jac8 (Jacalin 8) in Danio rerio [A8WG86]

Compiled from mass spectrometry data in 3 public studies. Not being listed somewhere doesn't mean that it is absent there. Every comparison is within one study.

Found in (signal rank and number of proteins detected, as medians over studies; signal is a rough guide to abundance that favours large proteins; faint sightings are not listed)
• eye: rank 260 of 1700 (2 studies, 150 to 370)

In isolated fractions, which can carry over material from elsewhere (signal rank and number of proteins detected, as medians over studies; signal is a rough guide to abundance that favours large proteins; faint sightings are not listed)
• lens, cortex: rank 21 of 1600 (1 study)
• lens, nucleus: rank 24 of 1500 (1 study)